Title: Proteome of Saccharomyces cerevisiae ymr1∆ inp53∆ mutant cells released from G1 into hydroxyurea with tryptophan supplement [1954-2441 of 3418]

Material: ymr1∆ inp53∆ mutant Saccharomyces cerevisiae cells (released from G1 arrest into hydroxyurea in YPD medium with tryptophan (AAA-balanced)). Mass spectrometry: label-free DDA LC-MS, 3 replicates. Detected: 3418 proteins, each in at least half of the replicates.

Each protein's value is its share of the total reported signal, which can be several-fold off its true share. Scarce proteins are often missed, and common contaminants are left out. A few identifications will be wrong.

rank	gene	amount (ppm)	found_in
1954	LSM3	15	3/3
1955	MYO1	15	3/3
1956	RRP42	15	3/3
1957	MXR2	15	3/3
1958	ARH1	15	3/3
1959	EMA19	15	3/3
1960	IMP2'	15	3/3
1961	PUN1	15	3/3
1962	SLF1	15	3/3
1963	NGR1	15	3/3
1964	GCD10	15	3/3
1965	PUT3	15	3/3
1966	STR2	15	3/3
1967	SBH1	15	3/3
1968	ARP8	15	3/3
1969	SAF1	15	2/3
1970	UME1	15	3/3
1971	SDH2	15	3/3
1972	DET1	15	3/3
1973	RGD2	15	3/3
1974	CAB3	15	3/3
1975	BUD6	14	3/3
1976	YKL091C	14	3/3
1977	COG7	14	3/3
1978	HIS6	14	3/3
1979	MGM1	14	3/3
1980	TRM10	14	3/3
1981	MSC1	14	3/3
1982	NMA1	14	3/3
1983	HUL5	14	3/3
1984	YCR043C	14	3/3
1985	YPI1	14	3/3
1986	SHQ1	14	3/3
1987	MPT5	14	3/3
1988	DIG2	14	3/3
1989	SAP190	14	3/3
1990	PIN4	14	3/3
1991	SAP185	14	3/3
1992	HIF1	14	3/3
1993	NUP53	14	3/3
1994	VCX1	14	3/3
1995	BEM1	14	3/3
1996	DUF1	14	3/3
1997	NEO1	14	3/3
1998	YMR130W	14	3/3
1999	MAD1	14	3/3
2000	YGK1	14	3/3
2001	CBP6	14	3/3
2002	FMP46	14	3/3
2003	TFB2	14	3/3
2004	BAP2	14	3/3
2005	SMC4	14	3/3
2006	SRB7	14	3/3
2007	MLP2	14	3/3
2008	TOS7	14	3/3
2009	SRP14	14	3/3
2010	GTT2	14	3/3
2011	SEC5	14	3/3
2012	CST26	14	3/3
2013	YER134C	14	3/3
2014	DBF2	13	3/3
2015	RSM19	13	3/3
2016	NHP10	13	3/3
2017	VAM7	13	3/3
2018	ORT1	13	3/3
2019	TOP1	13	3/3
2020	EHD3	13	3/3
2021	FAR8	13	3/3
2022	HAT2	13	3/3
2023	RHO2	13	3/3
2024	SEG1	13	3/3
2025	RNH70	13	3/3
2026	SWR1	13	3/3
2027	YAP1802	13	3/3
2028	YUH1	13	3/3
2029	POM34	13	3/3
2030	RIM20	13	3/3
2031	ECM38	13	3/3
2032	PEX14	13	3/3
2033	OXA1	13	3/3
2034	PTM1	13	3/3
2035	YPR172W	13	3/3
2036	GLC3	13	3/3
2037	YOR238W	13	3/3
2038	PAN3	13	3/3
2039	UTR1	13	3/3
2040	UTP30	13	3/3
2041	MRPL22	13	3/3
2042	VPH2	13	3/3
2043	IES1	13	3/3
2044	SHO1	13	3/3
2045	CLA4	13	3/3
2046	PTA1	13	3/3
2047	CHZ1	13	3/3
2048	TRM44	13	3/3
2049	SED5	13	3/3
2050	SGV1	13	3/3
2051	UBX7	13	3/3
2052	SEN1	13	3/3
2053	KEI1	13	3/3
2054	OTU1	13	3/3
2055	SSL2	13	3/3
2056	RSM25	13	3/3
2057	CBK1	13	3/3
2058	RSR1	13	3/3
2059	POL2	13	3/3
2060	PMC1	13	3/3
2061	ABD1	12	3/3
2062	TAH11	12	3/3
2063	RKM1	12	3/3
2064	VHS2	12	3/3
2065	LAA1	12	3/3
2066	CCC1	12	3/3
2067	YTA7	12	3/3
2068	TRZ1	12	3/3
2069	HAL5	12	3/3
2070	PIS1	12	3/3
2071	PRS2	12	3/3
2072	MUK1	12	3/3
2073	YDR248C	12	3/3
2074	NBR9	12	3/3
2075	TY4B-H	12	3/3
2076	RNA15	12	3/3
2077	PHO85	12	3/3
2078	CUE1	12	3/3
2079	VRP1	12	3/3
2080	HPM1	12	3/3
2081	RBK1	12	3/3
2082	KAP122	12	3/3
2083	COQ1	12	3/3
2084	MSC3	12	3/3
2085	MYO4	12	3/3
2086	COG4	12	3/3
2087	NGL2	12	3/3
2088	STT4	12	3/3
2089	DPP1	12	3/3
2090	SKN7	12	3/3
2091	YBR126W-A	12	3/3
2092	SLM4	12	3/3
2093	TLG2	12	3/3
2094	ATP19	12	3/3
2095	ELO2	12	3/3
2096	SEC8	12	3/3
2097	RSC4	12	3/3
2098	SPC42	12	3/3
2099	VAN1	12	3/3
2100	NUS1	12	3/3
2101	FIP1	12	3/3
2102	YJR096W	12	3/3
2103	GYL1	12	3/3
2104	SAM50	12	3/3
2105	YPP1	12	3/3
2106	MSO1	12	2/3
2107	REF2	12	3/3
2108	QCR10	12	3/3
2109	MIC10	12	3/3
2110	TRS33	12	3/3
2111	SEN54	12	3/3
2112	SMD2	12	3/3
2113	MPM1	12	3/3
2114	GTB1	12	3/3
2115	TAF10	12	3/3
2116	UBP10	12	3/3
2117	OST5	12	3/3
2118	CDC14	12	3/3
2119	YMR124W	12	3/3
2120	MFT1	12	3/3
2121	SFH1	12	3/3
2122	NAB2	12	3/3
2123	SAM35	12	3/3
2124	MCD1	12	3/3
2125	APM1	12	3/3
2126	SMY1	11	3/3
2127	IGO2	11	3/3
2128	TFB3	11	3/3
2129	SEC1	11	3/3
2130	SMD3	11	3/3
2131	MCM7	11	3/3
2132	SAP155	11	3/3
2133	COX1	11	3/3
2134	ECM31	11	3/3
2135	RPC17	11	3/3
2136	YPT10	11	3/3
2137	APC1	11	3/3
2138	GPA2	11	3/3
2139	PCC1	11	3/3
2140	CRG1	11	3/3
2141	RPB9	11	3/3
2142	SGD1	11	3/3
2143	CTS1	11	2/3
2144	NAT3	11	3/3
2145	KRE5	11	3/3
2146	POP2	11	3/3
2147	LAC1	11	3/3
2148	CLP1	11	3/3
2149	YKL100C	11	3/3
2150	GON7	11	3/3
2151	ANT1	11	3/3
2152	POS5	11	3/3
2153	AMS1	11	3/3
2154	UBC7	11	3/3
2155	SWD2	11	3/3
2156	MRP7	11	3/3
2157	YGL041W-A	11	3/3
2158	YBL028C	11	3/3
2159	YNR066C	11	3/3
2160	STF1	11	3/3
2161	DPH1	11	3/3
2162	TAT1	11	3/3
2163	AOS1	11	3/3
2164	PEP5	11	3/3
2165	PKC1	11	3/3
2166	ADD66	11	3/3
2167	WHI3	11	3/3
2168	RGD1	11	3/3
2169	DAS2	11	3/3
2170	SUM1	11	3/3
2171	ERJ5	11	3/3
2172	CAF40	11	3/3
2173	YLR108C	11	3/3
2174	HBN1	11	3/3
2175	DIA1	10	3/3
2176	GAL83	10	3/3
2177	YPR089W	10	3/3
2178	AIM24	10	3/3
2179	MRPL15	10	3/3
2180	CIS3	10	3/3
2181	YDR061W	10	3/3
2182	HIS2	10	3/3
2183	TFA2	10	3/3
2184	NBA1	10	3/3
2185	KAR3	10	3/3
2186	SEC3	10	3/3
2187	TOM6	10	3/3
2188	SIT1	10	3/3
2189	YNR065C	10	3/3
2190	ALY2	10	3/3
2191	IES6	10	3/3
2192	SNL1	10	3/3
2193	BOI2	10	3/3
2194	VPS24	10	3/3
2195	IAH1	10	3/3
2196	INM2	10	3/3
2197	MRPL10	10	3/3
2198	DPH6	10	3/3
2199	NST1	10	3/3
2200	BIK1	10	3/3
2201	VPS45	10	3/3
2202	TAH1	10	3/3
2203	LAG1	10	3/3
2204	DCW1	10	3/3
2205	UBP12	10	3/3
2206	SFT2	10	3/3
2207	REP1	10	3/3
2208	TBF1	10	3/3
2209	ELP4	10	3/3
2210	GRH1	10	3/3
2211	VBA4	9.9	3/3
2212	SNF2	9.9	3/3
2213	DRN1	9.9	3/3
2214	ATO3	9.9	3/3
2215	ATG19	9.9	3/3
2216	MRPL6	9.9	3/3
2217	YGR017W	9.9	3/3
2218	AVL9	9.8	3/3
2219	CTR86	9.8	3/3
2220	LOA1	9.8	3/3
2221	ZRT3	9.8	3/3
2222	NQM1	9.8	3/3
2223	CDC1	9.8	3/3
2224	YRB30	9.8	3/3
2225	MAM3	9.8	3/3
2226	MRP4	9.8	3/3
2227	SCP1	9.7	3/3
2228	PDH1	9.7	3/3
2229	VID30	9.7	3/3
2230	MLC2	9.7	3/3
2231	BUD27	9.7	3/3
2232	MIC27	9.7	3/3
2233	SPT15	9.7	3/3
2234	CIA1	9.7	3/3
2235	SWI6	9.6	3/3
2236	GLE1	9.6	3/3
2237	MIC26	9.6	3/3
2238	DIP5	9.6	3/3
2239	EMC10	9.6	3/3
2240	ENB1	9.6	3/3
2241	BOL1	9.6	3/3
2242	CMR1	9.5	3/3
2243	ALR1	9.5	3/3
2244	ORC3	9.5	3/3
2245	POL31	9.5	3/3
2246	SPE2	9.5	3/3
2247	ASM4	9.5	3/3
2248	TRM7	9.5	3/3
2249	KIN2	9.4	3/3
2250	BET3	9.4	3/3
2251	PBP2	9.4	3/3
2252	ECM21	9.4	3/3
2253	GCV1	9.3	3/3
2254	YBR287W	9.3	3/3
2255	NCS2	9.3	3/3
2256	RGR1	9.3	3/3
2257	PRP40	9.3	3/3
2258	MRPS9	9.3	3/3
2259	MRPL28	9.2	3/3
2260	BUR6	9.2	3/3
2261	HOS3	9.2	3/3
2262	TFC7	9.2	3/3
2263	SHE4	9.2	3/3
2264	VTC5	9.1	3/3
2265	AIM7	9.1	3/3
2266	RXT2	9.1	3/3
2267	YIF1	9.1	3/3
2268	UBX2	9.1	3/3
2269	PDC5	9	3/3
2270	CSG2	9	3/3
2271	PTI1	9	3/3
2272	SLH1	9	3/3
2273	REP2	9	3/3
2274	PAP2	9	3/3
2275	SRB2	9	3/3
2276	BUD14	9	3/3
2277	SNC1	8.9	3/3
2278	OSH3	8.9	3/3
2279	MDH2	8.9	3/3
2280	PIK1	8.8	3/3
2281	PGC1	8.8	3/3
2282	LCB3	8.8	3/3
2283	YKL069W	8.8	3/3
2284	GRX6	8.8	3/3
2285	MRPS17	8.8	3/3
2286	ALG1	8.8	3/3
2287	PEP8	8.8	3/3
2288	NPY1	8.7	3/3
2289	MNN10	8.7	3/3
2290	GCN2	8.7	3/3
2291	PSR1	8.7	3/3
2292	NBP35	8.7	3/3
2293	IOC2	8.7	3/3
2294	MTF2	8.6	3/3
2295	MRPL51	8.6	3/3
2296	SAM3	8.6	3/3
2297	FAP7	8.5	3/3
2298	YML108W	8.5	3/3
2299	SET5	8.5	3/3
2300	ABZ1	8.5	3/3
2301	NCR1	8.5	3/3
2302	QCR8	8.5	3/3
2303	PSD1	8.5	3/3
2304	RUB1	8.5	3/3
2305	STE18	8.4	3/3
2306	ATG21	8.4	3/3
2307	YOR020W-A	8.4	3/3
2308	HER1	8.4	3/3
2309	MRPL23	8.4	3/3
2310	RSC58	8.4	3/3
2311	MTF1	8.4	3/3
2312	COX15	8.4	3/3
2313	PEA2	8.4	3/3
2314	MRPL38	8.3	3/3
2315	NNR1	8.3	3/3
2316	NTE1	8.3	3/3
2317	GIP3	8.3	3/3
2318	SHE3	8.3	3/3
2319	NRK1	8.3	3/3
2320	ENT4	8.3	3/3
2321	YER034W	8.3	3/3
2322	SPC110	8.3	3/3
2323	COA6	8.3	3/3
2324	OPI10	8.3	3/3
2325	YGR026W	8.3	3/3
2326	MNS1	8.2	3/3
2327	GAD1	8.2	3/3
2328	EXO70	8.2	3/3
2329	STB3	8.1	3/3
2330	TRR2	8.1	3/3
2331	POL3	8.1	3/3
2332	ALG5	8.1	3/3
2333	MCM2	8	3/3
2334	BNA2	8	3/3
2335	BNI4	8	3/3
2336	GPM2	8	3/3
2337	KIN1	8	3/3
2338	HMG2	8	3/3
2339	MSN2	8	3/3
2340	CAF130	8	3/3
2341	MED8	8	3/3
2342	RRP36	8	3/3
2343	NDC1	8	3/3
2344	SEC39	8	3/3
2345	RUP1	7.9	3/3
2346	MRPL25	7.9	3/3
2347	VTS1	7.9	3/3
2348	ANR2	7.9	3/3
2349	EAF3	7.9	3/3
2350	TMA23	7.9	3/3
2351	SPT7	7.8	3/3
2352	CTP1	7.8	3/3
2353	AVT7	7.8	3/3
2354	MDR1	7.8	3/3
2355	VPS33	7.8	3/3
2356	LIP5	7.8	3/3
2357	GPH1	7.8	3/3
2358	RDH54	7.8	3/3
2359	SNX3	7.8	3/3
2360	MAD2	7.7	3/3
2361	MAK3	7.7	3/3
2362	OPI3	7.7	3/3
2363	GPX2	7.7	3/3
2364	COG1	7.7	3/3
2365	YLR345W	7.7	3/3
2366	ATP12	7.7	3/3
2367	SKG6	7.7	3/3
2368	COG5	7.7	3/3
2369	CMK1	7.7	3/3
2370	PXP2	7.7	3/3
2371	RAD50	7.7	3/3
2372	RRT14	7.6	3/3
2373	DRS2	7.6	3/3
2374	BUD21	7.6	3/3
2375	SAN1	7.6	3/3
2376	ACF2	7.6	3/3
2377	CUZ1	7.6	3/3
2378	GTR1	7.6	3/3
2379	COQ6	7.6	3/3
2380	MRPL33	7.6	3/3
2381	RQT4	7.6	3/3
2382	CPR7	7.6	3/3
2383	CWC24	7.5	3/3
2384	USA1	7.5	3/3
2385	YML082W	7.5	3/3
2386	YNL040W	7.5	3/3
2387	MOG1	7.5	3/3
2388	IES2	7.5	3/3
2389	MCY1	7.5	3/3
2390	VAC14	7.5	3/3
2391	PHO2	7.5	3/3
2392	ORC4	7.5	3/3
2393	SSF2	7.4	3/3
2394	LIP1	7.4	3/3
2395	FCY2	7.4	3/3
2396	LOT6	7.4	3/3
2397	RTK1	7.4	3/3
2398	YOS1	7.4	3/3
2399	SMC2	7.4	3/3
2400	SED4	7.3	3/3
2401	TRM11	7.3	3/3
2402	DCP1	7.3	3/3
2403	SAM37	7.3	3/3
2404	APS3	7.2	3/3
2405	NCB2	7.2	3/3
2406	MRP51	7.2	3/3
2407	PPM2	7.2	3/3
2408	RLF2	7.2	3/3
2409	MUD2	7.2	3/3
2410	RAM2	7.2	3/3
2411	RAD3	7.1	3/3
2412	MSD1	7.1	3/3
2413	HEH2	7.1	3/3
2414	PET191	7.1	3/3
2415	PPH22	7.1	3/3
2416	DMA2	7.1	3/3
2417	MTR3	7	3/3
2418	YJR015W	7	2/3
2419	TAF11	7	3/3
2420	YLR460C	7	3/3
2421	SNU23	7	3/3
2422	SCT1	7	3/3
2423	RSM24	7	3/3
2424	BEM4	7	3/3
2425	HRQ1	7	3/3
2426	BDF1	7	3/3
2427	CDC24	7	3/3
2428	SEN2	6.9	3/3
2429	BOL2	6.9	3/3
2430	SOK2	6.9	3/3
2431	URH1	6.9	3/3
2432	GRX8	6.9	3/3
2433	KOG1	6.9	3/3
2434	NAB6	6.9	3/3
2435	RTC5	6.9	3/3
2436	MRPL9	6.9	3/3
2437	RGD3	6.9	3/3
2438	ROY1	6.8	3/3
2439	THG1	6.8	3/3
2440	BET4	6.8	3/3
2441	DEG1	6.8	3/3